KIF1B – Uncharacterized protein in Gallus gallus

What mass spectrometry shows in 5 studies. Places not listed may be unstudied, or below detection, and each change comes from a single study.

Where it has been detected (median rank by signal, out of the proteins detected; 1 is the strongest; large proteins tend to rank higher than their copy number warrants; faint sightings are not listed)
- brain: rank 1700 of 6300 (1 study)
- midbrain: rank 3000 of 5800 (1 study)
- chondrogenic micromass culture: rank 3100 of 5900 (1 study)
- DT40 cells: rank 3200 of 6100 (1 study)

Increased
- day 15 vs day 1 of chondrogenic culture, in chondrogenic micromass cultures from chicken embryonic limb bud chondroprogenitor cells: 1.8x (n=3)

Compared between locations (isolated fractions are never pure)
- migrasomes (collagen) vs cell body, in Gallus gallus embryo cells: 1.3x lower (n=3)
- migrasomes (trypsin) vs cell body, in Gallus gallus embryo cells: 1.4x lower (n=2)